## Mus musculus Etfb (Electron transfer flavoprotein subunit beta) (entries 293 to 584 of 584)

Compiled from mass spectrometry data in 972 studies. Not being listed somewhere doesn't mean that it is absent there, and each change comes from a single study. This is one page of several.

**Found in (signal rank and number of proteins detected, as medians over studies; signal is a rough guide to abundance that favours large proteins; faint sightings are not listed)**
- Th17 cells  rank 800 of 4600 (2 studies, 470 to 1100)
- lung fibroblasts  rank 1000 of 7100 (1 study)
- dorsal root ganglion macrophages  rank 520 of 1900 (1 study)
- LSK hematopoietic stem and progenitor cells  rank 470 of 1500 (1 study)
- cornea  rank 390 of 1000 (2 studies, 340 to 440)
- embryonic heart ventricle  rank 280 of 500 (1 study)
- retina  rank 680 of 3100 (15 studies, middle half 500 to 830)
- Hoxb8-derived neutrophils  rank 780 of 3900 (1 study)
- 8-cell embryo  rank 540 of 1900 (4 studies, 380 to 650)
- forebrain excitatory neurons  rank 850 of 4700 (1 study)
- 4-cell embryo  rank 520 of 1700 (4 studies, 410 to 580)
- 1-cell embryo  rank 570 of 2000 (2 studies, 490 to 650)
- 2-cell embryo  rank 550 of 1800 (2 studies, 410 to 690)
- ventral mesencephalon  rank 490 of 1500 (1 study)
- granulosa cells  rank 730 of 3200 (1 study)
- mammary xenograft tumor (Homo sapiens with Mus musculus)  rank 1200 of 8100 (1 study)
- MPC3 cells  rank 660 of 2500 (1 study)
- spermatocytes  rank 1100 of 7000 (1 study)
- mixed forebrain culture  rank 780 of 3300 (1 study)
- LLC cells  rank 1000 of 5500 (1 study)
- splenic CD4+ T cells  rank 560 of 1700 (1 study)
- intestinal dendritic cells  rank 330 of 580 (1 study)
- metaphase II oocytes  rank 560 of 1600 (1 study)
- medial forebrain bundle  rank 530 of 1500 (1 study)
- cortical projection neurons  rank 520 of 1400 (1 study)
- neural progenitor cells  rank 870 of 4000 (2 studies, 540 to 1200)
- bone marrow-derived macrophages (Mus musculus with Mycobacterium avium)  rank 640 of 2100 (1 study)
- Hepa 1-6 cells  rank 1100 of 6100 (2 studies)
- bone marrow stromal cells  rank 410 of 800 (1 study)
- ileum (Mus musculus with Schistosoma mansoni)  rank 480 of 1100 (1 study)
- lymph node T cells  rank 1200 of 7000 (1 study)
- cortical neurons (Mus musculus with West Nile virus)  rank 1100 of 4800 (1 study)
- CLU177 cells  rank 980 of 4100 (1 study)
- hippocampal slice culture  rank 640 of 1800 (1 study)
- head  rank 1200 of 5800 (1 study)
- caudate putamen  rank 590 of 1500 (1 study)
- spermatogonia  rank 1200 of 5900 (2 studies, 1100 to 1300)
- cornea (Mus musculus with Homo sapiens)  rank 440 of 830 (1 study)
- pancreatic ductal adenocarcinoma xenograft (Homo sapiens with Mus musculus)  rank 840 of 2800 (1 study)
- activated T cells  rank 760 of 2300 (1 study)
- muscle satellite cells  rank 850 of 2700 (1 study)
- tail tendon  rank 800 of 2300 (1 study)
- retinal progenitor cells  rank 1100 of 4700 (1 study)
- reticulocytes  rank 740 of 2000 (1 study)
- neocortex  rank 1200 of 5100 (1 study)
- urine  rank 750 of 2000 (1 study)
- saliva  rank 880 of 2700 (1 study)
- RIL-175 cells  rank 750 of 1900 (1 study)
- lung tumor-derived cells  rank 740 of 1800 (1 study)
- motor cortex  rank 790 of 2100 (1 study)
- cerebrospinal fluid  rank 760 of 1800 (1 study)
- TtT/GF cells  rank 790 of 2000 (1 study)
- bone marrow inflammatory monocytes  rank 1500 of 6700 (1 study)
- Pfa1 embryonic fibroblasts  rank 780 of 1900 (1 study)
- lens fiber cells  rank 870 of 2300 (1 study)
- intestinal crypts  rank 1100 of 3800 (2 studies, 110 to 2100)
- middle cerebral artery  rank 600 of 1100 (1 study)
- liver endothelial cells  rank 1200 of 4100 (1 study)
- monocytic MDSCs  rank 860 of 1900 (1 study)
- Th2 cells  rank 1700 of 7200 (2 studies, 1500 to 1900)
- mammary tumor cells  rank 1100 of 2800 (2 studies, 440 to 1700)
- round spermatids  rank 1700 of 6100 (2 studies, 1400 to 2100)
- tear fluid  rank 800 of 1300 (2 studies, 670 to 930)
- cone photoreceptors  rank 750 of 1100 (1 study)
- cecal contents (microbial community with Mus musculus)  rank 990 of 1800 (1 study)
- E0771 cells  rank 1800 of 6000 (1 study)
- synovial fluid  rank 1100 of 2000 (1 study)
- C2C12 myoblasts  rank 1000 of 1700 (1 study)
- hippocampal graft (Homo sapiens with Mus musculus)  rank 2500 of 7600 (1 study)
- peripheral nerve  rank 1700 of 2900 (1 study)
- ML-1 cells  rank 2700 of 7000 (1 study)

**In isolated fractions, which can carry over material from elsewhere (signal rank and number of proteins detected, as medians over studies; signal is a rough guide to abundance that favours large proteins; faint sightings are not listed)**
- kidney tubular epithelial cells, mitochondria  rank 6 of 1400 (1 study)
- brown adipocytes, mitochondria  rank 19 of 3200 (1 study)
- liver, mitochondria  rank 24 of 1600 (9 studies, middle half 18 to 26)
- heart, mitochondria  rank 21 of 890 (15 studies, middle half 12 to 32)
- liver, cytoplasm  rank 60 of 6600 (1 study)
- kidney, mitochondria  rank 25 of 1100 (2 studies, 20 to 30)
- brown adipose tissue, mitochondria  rank 25 of 1100 (7 studies, 8 to 52)
- brain microvessels, microvascular fragments  rank 79 of 9100 (1 study)
- small intestinal epithelial cells, membranes  rank 83 of 6400 (1 study)
- liver, membranes  rank 66 of 3500 (1 study)
- skeletal muscle, mitochondria  rank 36 of 680 (2 studies, 22 to 49)
- hepatic stellate cells, membranes  rank 100 of 3900 (1 study)
- primary hepatocytes, insoluble fraction  rank 79 of 2200 (1 study)
- bone marrow, membranes  rank 160 of 8500 (1 study)
- skeletal muscle, cytosol  rank 67 of 1500 (1 study)
- liver, nuclear extract  rank 140 of 6500 (1 study)
- kidney, nuclear extract  rank 170 of 7200 (1 study)
- liver, extracellular matrix  rank 110 of 2800 (1 study)
- heart, membranes  rank 130 of 3800 (2 studies, 120 to 140)
- splenic dendritic cells, intracellular compartment  rank 92 of 1500 (1 study)
- dental epithelium, cytoplasm  rank 74 of 790 (1 study)
- dental epithelium, nucleus  rank 120 of 2000 (1 study)
- heart left ventricle, soluble fraction  rank 170 of 3800 (1 study)
- kidney, extracted fraction  rank 140 of 2300 (1 study)
- gastrocnemius muscle, soluble fraction  rank 190 of 4300 (1 study)
- embryonic fibroblasts, membranes  rank 200 of 3700 (1 study)
- triceps brachii muscle, soluble fraction  rank 100 of 720 (1 study)
- small intestine, extracellular vesicles  rank 120 of 900 (1 study)
- skeletal muscle, soluble fraction  rank 220 of 3100 (1 study)
- brain, mitochondria  rank 200 of 2400 (3 studies, 190 to 240)
- lung, nuclear extract  rank 350 of 7400 (1 study)
- brain endothelial cells, extracellular vesicles  rank 290 of 4900 (1 study)
- stem cells, chromatin  rank 290 of 4300 (1 study)
- primary hepatocytes, culture medium  rank 250 of 2900 (1 study)
- gonadal white adipocytes, culture medium  rank 390 of 6900 (1 study)
- heart, amyloid fibrils  rank 83 of 310 (1 study)
- hippocampus, autophagic vesicles  rank 200 of 1800 (1 study)
- cerebellum, synaptic membranes  rank 280 of 3000 (1 study)
- triceps brachii muscle, myofibrillar fraction  rank 110 of 460 (1 study)
- striatum, synaptic mitochondria  rank 170 of 1000 (1 study)
- liver, extracellular vesicles  rank 200 of 1400 (1 study)
- C2C12 cells, cytoplasm  rank 460 of 6900 (1 study)
- intestinal organoids, mitochondria  rank 290 of 2700 (1 study)
- liver, post-nuclear supernatant  rank 360 of 3800 (1 study)
- hippocampus, P2 membrane fraction  rank 330 of 2900 (1 study)
- skeletal muscle, myofibrillar fraction  rank 200 of 1100 (1 study)
- heart, decellularized extracellular matrix  rank 320 of 2600 (1 study)
- cerebral cortex, synaptosomes  rank 520 of 6400 (2 studies, 420 to 620)
- hippocampus, synaptosomes  rank 410 of 3900 (6 studies, 200 to 510)
- cerebellar neurons, axons  rank 230 of 1100 (1 study)
- cerebral cortex, synaptoneurosomes  rank 510 of 5500 (2 studies, 300 to 720)
- Neuro-2a cells, soluble fraction  rank 250 of 1300 (1 study)
- brain, membranes  rank 420 of 3400 (3 studies, 150 to 1300)
- primary myoblasts, cytoplasm  rank 450 of 3800 (1 study)
- GT1-7 cells, mitochondria  rank 430 of 3400 (1 study)
- synaptosomes  rank 370 of 2300 (2 studies, 320 to 430)
- retina photoreceptor segments, photoreceptor segments  rank 450 of 3000 (1 study)
- striatum, synaptosomes  rank 740 of 7800 (1 study)
- iKras PDAC cells, OOPS organic phase  rank 430 of 2600 (1 study)
- retina, membranes  rank 550 of 4200 (1 study)
- liver, nucleus  rank 440 of 2800 (1 study)
- lung, soluble fraction  rank 380 of 1900 (1 study)
- frontal cortex, synaptosomes  rank 490 of 3000 (1 study)
- cerebral cortex, synaptic membranes  rank 310 of 1100 (1 study)
- prefrontal cortex, synaptic membranes  rank 520 of 3100 (1 study)
- heart, integral membranes  rank 320 of 1100 (1 study)
- Engelbreth-Holm-Swarm sarcoma, extracellular matrix  rank 390 of 1600 (1 study)
- inferior colliculus, synaptosome-enriched P2 fraction  rank 670 of 4700 (1 study)
- hippocampus, synaptic membranes  rank 530 of 2900 (1 study)
- brain and spinal cord, myelin  rank 650 of 4400 (1 study)
- lung, insoluble fraction  rank 460 of 2000 (1 study)
- brain, synaptoneurosomes  rank 680 of 4300 (1 study)
- small intestinal epithelial cells, cytosol  rank 770 of 4900 (1 study)
- embryonic stem cells, cytosol  rank 640 of 3300 (1 study)
- adipocytes, extracellular vesicles  rank 470 of 1800 (1 study)
- striatum, synaptic membranes  rank 620 of 2700 (2 studies, 560 to 670)
- MH-S cells, extracellular vesicles  rank 830 of 4300 (1 study)
- lung, extracellular vesicles  rank 780 of 3600 (1 study)
- striatum synaptosomes, synaptosomes  rank 660 of 2500 (1 study)
- hippocampus, FACS-sorted mossy fiber synaptosomes  rank 660 of 2400 (1 study)
- cortical neuron soma, soma  rank 1000 of 5800 (1 study)
- cancer-associated fibroblasts, culture medium  rank 810 of 3400 (1 study)
- bone marrow-derived dendritic cells, phagosomes  rank 660 of 2300 (1 study)
- tail tendon, soluble fraction  rank 700 of 2600 (1 study)
- hippocampus, cytosol  rank 1200 of 7800 (1 study)
- pancreas, soluble fraction  rank 900 of 4000 (1 study)
- pluripotent stem cells, chromatin  rank 1100 of 5600 (1 study)
- GT1-7 cells, light organelle pellet  rank 900 of 3500 (1 study)
- embryonic stem cells, nucleus  rank 1100 of 5400 (2 studies, 950 to 1300)
- bone marrow neutrophils, neutrophil extracellular traps  rank 1200 of 4600 (1 study)
- cerebral cortex, cytosol  rank 1900 of 8200 (1 study)
- bone marrow, cytoplasm  rank 1900 of 8000 (1 study)

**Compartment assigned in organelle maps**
- mitochondrion  cortical neurons, liver, E14TG2a cells, RAW264.7 cells

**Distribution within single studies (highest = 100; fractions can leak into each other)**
- brown adipose tissue mitochondria 100, heart mitochondria 87, liver mitochondria 53, kidney mitochondria 40
- blastocyst 100, morula 40, 8-cell embryo 27, 4-cell embryo 23, down to metaphase II oocytes 15
- right ventricle 100, left ventricle 83, left atrium 35, right atrium 33
- liver 100, kidney 99, brain 42
- kidney 100, lung 20, spleen 4, thymus 3
- liver 100, kidney 90, brain 19
- heart 100, liver 29, kidney 25, skeletal muscle 23, down to spleen 3
- sciatic nerve 100, dorsal spinal cord 88, dorsal root ganglion 82, paw skin 47
- fractions of 4T1 cells: blebbisomes 100, motile vesicles 21, 2800 g pellet 19, large extracellular vesicles 12, down to small extracellular vesicles 2

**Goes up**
- activated vs naive, in primary B cells from mouse lymph nodes: 1.5× (n=3)
- voluntary wheel running vs sedentary, male mice at ZT4, in biceps femoris muscle of young mice: 1.7× (n=3)
- voluntary wheel running vs sedentary, male mice at ZT16, in biceps femoris muscle of young mice: 1.5× (n=3)
- voluntary wheel running vs sedentary, female mice at ZT4, in biceps femoris muscle of young mice: 1.6× (n=3)
- voluntary wheel running vs sedentary, female mice at ZT16, in biceps femoris muscle of young mice: 1.8× (n=3)
- blastocyst vs full-grown oocyte, in blastocysts from C57BL/6J female x PWK/PhJ male mice, cultured in vitro from 8-cell embryos vs full-grown oocytes of C57BL/6J female mice: 4.4× (n=2)
- 5 days after Trypanosoma brucei brucei infection vs before infection, in haptoglobin-knockout mice, in blood plasma of haptoglobin-knockout mice: quantified only in Hp-/-, infected (n=4)
- 4 weeks vs 1 week of age, in brain of C57BL/6J mice: 1.9× (n=9)
- 12 weeks high-fat diet vs chow diet, in wild type, in brown adipose tissue of mice: 1.4× (n=4)
- CYLD-deficient vs wild-type, day 3 of reprogramming, in mouse embryonic fibroblasts and early iPSC colonies during reprogramming with Yamanaka factors: 1.6× (n=3)
- CYLD-deficient vs wild-type, day 4 of reprogramming, in mouse embryonic fibroblasts and early iPSC colonies during reprogramming with Yamanaka factors: 1.8× (n=3)
- COX10 knockout vs wild type, in gastrocnemius muscle of adult male mice: 1.7× (n=3)
- differentiated enterocyte-like state (Wnt inhibition with IWP-2) vs crypt-like state (Wnt stimulation with CHIR99021), in mini-gut organoids grown from mouse Lgr5+ intestinal stem cells in Matrigel: 2.1× (n=3)
- differentiated (Wnt inhibition, IWP-2) vs crypt-like (Wnt stimulation, CHIR99021), in mini-gut organoids grown in Matrigel from mouse Lgr5+ intestinal stem cells: 2.2× (n=3)
- 4 weeks vs 1 week of age, in kidney of C57BL/6J mice: 3.7× (n=10)
- IMT vs vehicle, both on a high-fat diet, in liver tissue of adult male C57BL/6N mice on a high-fat diet: 1.7× (n=3)
- IMT vs vehicle, both on a chow diet, in ultrapure mitochondria isolated from liver of adult male C57BL/6N mice on a chow diet: 1.7× (n=3)
- IMT vs vehicle, both on a high-fat diet, in ultrapure mitochondria isolated from liver of adult male C57BL/6N mice on a high-fat diet: 1.6× (n=3)
- p62 T352A knock-in vs p62 wild type, both with hepatocyte Atg7 knockout, in cytoplasmic fraction of livers from 3-month-old C57BL/6 mice: 1.5×
- Ndufs4 knockout vs non-targeting control, in allograft tumors of mouse melanoma cells grown in C57BL/6 mice: 1.5× (n=4)
- 4F mini-oocytes (day 21) vs in vivo fully grown oocytes, in oocyte-like cells (mini-oocytes) induced in culture from mouse embryonic stem cells vs fully grown oocytes collected from ovaries of mice: 2.6× (n=3)
- 8F mini-oocytes (day 21) vs in vivo fully grown oocytes, in oocyte-like cells (mini-oocytes) induced in culture from mouse embryonic stem cells vs fully grown oocytes collected from ovaries of mice: 2× (n=3)
- valinomycin with oleic acid vs valinomycin alone, in mouse NIH-3T3 fibroblasts: 1.6× (n=3)
- 24 h 2D culture of primary hepatocytes vs whole liver, in primary hepatocytes isolated from liver of adult male C57BL/6NTac mice and 2D-cultured vs liver of adult male C57BL/6NTac mice: 2.8× (n=8)
- voluntary wheel running vs sedentary, female mice at ZT16, in quadriceps muscle of young mice: 1.5× (n=3)
- Ube2h conditional knockout (Vav1-Cre) vs wild type, in sorted blood reticulocytes of mice: 1.3× (n=3)
- cold (5 °C) vs thermoneutral (30 °C), 3 weeks, in subcutaneous white adipose tissue of male C57BL/6J mice: 3.3× (n=5)
- 5% protein vs 20% protein diet, both high-carbohydrate, wild type, in white adipose tissue of mice: 2.4× (n=4)

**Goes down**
- Lactobacillus reuteri lysate vs untreated, day 8 of differentiation, in 3T3-L1 adipocytes differentiated in culture: 1.9× (n=4)
- CD3/CD28 stimulation for 48 h vs not stimulated, Foxk1 knockout, in CD8+ T cells from wild-type mice: 2.5× (n=4)
- wild-type C. rodentium-attached cells (6 dpi) vs uninfected, in EpCAM+ colonic epithelial cells sorted from distal colon of C57BL/6 mice: 1.7× (n=3)
- CRM12 C. rodentium-attached cells (6 dpi) vs uninfected, in EpCAM+ colonic epithelial cells sorted from distal colon of C57BL/6 mice: 1.5× (n=3)
- Usp30 knockout vs wild type, IL-2 maintained, in in vitro activated cytotoxic T lymphocytes from mouse, maintained in IL-2: 2.4× (n=4)
- Usp30 knockout vs wild type, both restimulated with anti-CD3 for 4.5 h, in in vitro activated cytotoxic T lymphocytes from mouse, maintained in IL-2: 2.3× (n=4)
- Usp30 knockout vs wild type, both restimulated with anti-CD3 for 4.5 h plus cycloheximide, in in vitro activated cytotoxic T lymphocytes from mouse, maintained in IL-2: 2.7× (n=4)
- 48 h of epiblast-like cell induction vs untreated, in mouse embryonic stem cells (E14TG2a) differentiated towards epiblast-like cells: 2× (n=4)
- 72 h of epiblast-like cell induction vs untreated, in mouse embryonic stem cells (E14TG2a) differentiated towards epiblast-like cells: 2.1× (n=4)
- serum/LIF steady state vs 2iL ground state, in mouse E14Tg2a embryonic stem cells: 1.9× (n=3)
- epiblast-like stem cells (72 h) vs 2iL ground state, in mouse E14Tg2a embryonic stem cells: 1.7× (n=3)
- 2iL to serum/LIF for 3 days vs 2iL, in mouse E14Tg2a embryonic stem cells: 1.5× (n=3)
- epiblast-like cells (48 h differentiation) vs naive embryonic stem cells, both wild type, in epiblast-like cells differentiated for 48 h from mouse J1 embryonic stem cells vs naive mouse J1 embryonic stem cells cultured in 2i/LIF: 2.3× (n=3)
- 8 weeks high-fat diet vs 8 weeks regular chow, in epididymal visceral white adipose tissue of mice: 1.8× (n=5)
- 4 weeks high-fat diet then 4 weeks chow vs 8 weeks regular chow, in epididymal visceral white adipose tissue of mice: 1.8× (n=5)
- 72 h vs 0 h, in mouse embryonic stem cell-derived gastruloids: 2× (n=3)
- 96 h vs 0 h, in mouse embryonic stem cell-derived gastruloids: 1.6× (n=3)
- 120 h vs 0 h, in mouse embryonic stem cell-derived gastruloids: 1.7× (n=3)
- medium from Atg7 knockout adipocytes vs medium from wild type adipocytes, both on high-fat diet, in medium conditioned for 24 h by gonadal white adipose tissue adipocytes from high-fat-diet-fed mice: 1.9× (n=4)
- Bud23 knockout (Mck-Cre) vs Cre-negative littermate control, in hearts of 26-day-old Bud23 fl/fl mice: 1.8× (n=3)
- heterozygous Chchd10 mutant knock-in vs wild type, in heart tissue of mice: 1.3× (n=4)
- Mterf4 knockout vs control, in Percoll-purified mitochondria from hearts of mice: 1.5× (n=4)
- Rbm20-R636Q homozygous (DCM) vs wild type, both given PBS, in hearts of mice: 1.3× (n=4)
- Rbm20 P635L knock-in vs wild type, in NP-40 soluble fraction of left ventricles of 14-17 week old mice: 1.4× (n=6)
- Rbm20 R636Q knock-in vs wild type, in NP-40 soluble fraction of left ventricles of 14-17 week old mice: 1.3× (n=6)
- Pam3CSK4 priming then transfected Kdo2-lipid A vs untreated, in immortalized bone-marrow-derived macrophages from mice: 1.6× (n=3)
- Pam3CSK4 priming then transfected lipid IVa vs untreated, in immortalized bone-marrow-derived macrophages from mice: 2.8× (n=3)
- wild-type Citrobacter rodentium infection vs uninfected, in intestinal epithelial cells isolated from the colon of mice: 1.3× (n=2)
- unilateral ureteral obstruction vs sham operation, in kidney of adult mice: 4.2× (n=5)
- Apc/Smad4 intestinal cancer cachexia vs wild-type littermates, males, in liver of C57BL/6N-background mice: 1.3× (n=2)
- SEKI melanoma xenograft cachexia vs tumour-free controls, females, in liver of BALB/c nude mice: 1.5× (n=2)
- SEKI melanoma xenograft cachexia vs tumour-free controls, males, in liver of BALB/c nude mice: 1.4× (n=2)
- CCl4 vs olive oil control, in liver of male C57BL/6 mice: 1.4× (n=3)
- MYC-driven hepatocellular carcinoma (MYC on) vs normal liver (MYC off), in liver of LAP-tTA/tetO-MYC mice: 6.9× (n=9)
- hepatocyte Tsc1 knockout vs wild type, in livers of adult female mice after 24 h fasting: 1.3× (n=4)
- hepatocyte Tsc1 knockout with RagA GTP vs wild type, in livers of adult female mice after 24 h fasting: 1.9× (n=4)
- hepatocyte-specific Atg7 knockout vs control, in cytoplasmic fraction of livers from 3-month-old C57BL/6 mice: 1.8×
- hepatocyte Atg7 knockout with p62 S351A vs control, in cytoplasmic fraction of livers from 3-month-old C57BL/6 mice: 1.6×
- IL-4 and IL-33 vs untreated, in cultured primary mouse mast cells: 1.5× (n=4)
- IgE, IL-4 and IL-33 vs untreated, in cultured primary mouse mast cells: 1.6× (n=4)
- monocytic MDSC vs TAM, in purified monocytic myeloid-derived suppressor cells differentiated ex vivo from bone marrow of C57BL/6 mice vs ex vivo differentiated bone marrow-derived myeloid cells of C57BL/6 mice cultured in B16F0-MCSF conditioned medium: 2.8× (n=3)
- valinomycin vs vehicle, in mouse NIH-3T3 fibroblasts: 5.2× (n=3)
- Pkp2 conditional knockout vs control, in right ventricle of mice: 2× (n=5)

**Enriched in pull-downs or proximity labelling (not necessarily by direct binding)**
- Twinkle-APEX2 vs empty vector, in APEX2 proximity-labelling streptavidin pull-downs from mouse C2C12 myoblasts: quantified only in Twinkle-APEX2 (n=3)
- Twinkle-K320E-APEX2 vs empty vector, in APEX2 proximity-labelling streptavidin pull-downs from mouse C2C12 myoblasts: quantified only in K320E-APEX2 (n=3)
- ATG7(2) pull-down vs empty vector pull-down, in anti-FLAG pull-downs from Atg7 knockout mouse embryonic fibroblasts: 2.7× (n=3)
- cilia-targeted BioID2 vs BioID2 alone, both wild type, in streptavidin pull-downs from biotin-labelled mouse IMCD3 cells: 2.4× (n=6, technical repeats)
- BMAL1 pull-down vs IgG, nucleoplasmic fraction at ZT20, in pull-downs from nucleoplasmic fractions of livers of wild-type mice vs pull-downs from pooled nucleoplasmic and nucleolar fractions of livers of wild-type mice: 2.1× (n=4)
- HA-mGBP2 pull-down vs empty vector pull-down, both infected with Toxoplasma gondii ME49 for 2 h, in anti-HA pull-downs from IFN-γ-stimulated mGBP2-knockout mouse embryonic fibroblasts: 3.2× (n=5)
- APEX2-CCNF biotinylation with biotin-phenol vs without biotin-phenol, in streptavidin pull-downs from mouse N2a cells stably expressing myc-APEX2-CCNF: 2.8× (n=3)
- HA-FLAG-CCNF pull-down vs HA-FLAG-TBC1D7 pull-down, in anti-HA pull-downs from mouse N2a cells stably expressing HA-FLAG-tagged proteins: 4.1× (n=3)
- CHD1 antibody pull-down vs IgG control pull-down, in anti-CHD1 pull-downs of crosslinked chromatin from mouse prostate adenocarcinoma epithelial cells vs anti-IgG pull-downs of crosslinked chromatin from mouse prostate adenocarcinoma epithelial cells: 3.3× (n=2)
- SSBP1 antibody vs PABPC1 antibody, in antibody-guided proximity-labeling pull-downs from mouse RAW264.7 macrophage cells: 3.1× (n=3)
- TurboID-TTP pull-down vs TurboID alone, both after LPS for 4 h, in streptavidin pull-downs of biotinylated proteins from mouse RAW264.7 macrophage cells expressing TurboID: 2.9× (n=3)
- TurboID-TTP pull-down vs TurboID alone, both after epoxomicin for 4 h, in streptavidin pull-downs of biotinylated proteins from mouse RAW264.7 macrophage cells expressing TurboID: 5.4× (n=3)

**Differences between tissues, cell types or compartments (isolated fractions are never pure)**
- big EVs vs small EVs, in Mus musculus 4T1 cells: quantified only in big EVs (n=3)
- MoVes vs small EVs, in extracellular vesicles from mouse 4T1 breast cancer cells: 14× higher (n=3)
- pericentric heterochromatin vs whole nuclei, brain, in Mus musculus brain: quantified only in brain nuclei (n=3)
- brain capillary fraction vs whole brain lysate, in Mus musculus: 2.4× higher (n=4)
- isolated brain endothelial cells vs full brain tissue, in Mus musculus: 3× higher (n=4)
- cerebellum vs hippocampus, males, in Mus musculus synaptic membranes: 1.7× higher (n=4)
- GFP-positive interneurons vs GFP-negative cells, both from sham mice, in Mus musculus: 1.5× lower (n=6)
- BFP-positive vs reporter-negative cells, in FACS-sorted cells from mouse embryonic stem cell-derived gastruloids: 1.7× higher (n=3)
- heart vs skeletal muscle mitochondria, fed, in Mus musculus mitochondria: 1.6× higher (n=5)
- heart vs skeletal muscle, in Mus musculus: 1.7× higher (n=4)
- kidney vs brain, in Mus musculus: 2.3× higher (n=2)
- kidney vs brain, in Mus musculus: 4.6× higher (n=2)
- kidney vs liver, ZT7, in Mus musculus nuclear extract: 2.5× higher (n=3)
- abscess vs cortex, 4 days post infection, in Mus musculus: 2.3× lower (n=3)
- abscess vs cortex, 10 days post infection, in Mus musculus: 6× lower (n=2)
- left atrium vs left ventricle, in heart tissue of mice: 2.3× lower (n=3)
- Lgr5-high cells vs Lgr5-low cells, in Mus musculus: 1.8× lower (n=12)
- liver vs heart, in Mus musculus mitochondria: 1.7× lower (n=5)
- liver vs brain, in Mus musculus: 2.4× higher (n=2)
- pericentric heterochromatin vs whole nuclei, liver, in Mus musculus liver: quantified only in liver nuclei (n=3)
- liver vs brain, in Mus musculus: 5.2× higher (n=2)
- lung vs kidney, in Mus musculus: 5.8× lower (n=3)
- lung vs liver, in Mus musculus membranes: 14× lower (n=3)
- lung vs liver, ZT10, in Mus musculus nuclear extract: 6.1× lower (n=3)
- mesangial cells vs endothelial cells, in Mus musculus: 1.5× higher (n=5)
- outer nuclear layer vs photoreceptor segments, in control mice, in Mus musculus: 4.9× lower (n=6)
- right atrium vs right ventricle, in heart tissue of mice: 3× lower (n=3)
- type IIb vs type I fibers, in myosin-heavy-chain-immunolabeled, laser-microdissected skeletal muscle fibers from soleus and tibialis anterior of wild-type mice: 53× lower (n=15)
- type IIx vs type I fibers, in myosin-heavy-chain-immunolabeled, laser-microdissected skeletal muscle fibers from soleus and tibialis anterior of wild-type mice: 3.3× lower (n=13)
- epithelial cell-enriched fraction vs whole jejunum tissue, in Mus musculus: 1.7× higher (n=9)
- TIS vs parental cell lysate, in Mus musculus T-cell blasts: 7.5× lower (n=3)
- TIS vs parental cell lysate, in Mus musculus T-cell blasts: 7.6× lower (n=3)
- exosomes vs parental cell lysate, in Mus musculus T-cell blasts: 9.9× lower (n=3)
- tendon vs central muscle, in soleus muscle of mice, dissected into parts: 1.8× lower (n=4)
- tendon vs muscle-tendon junction, in soleus muscle of mice, dissected into parts: 1.9× lower (n=4)
- thymus vs spleen, in Mus musculus: 1.5× lower (n=3)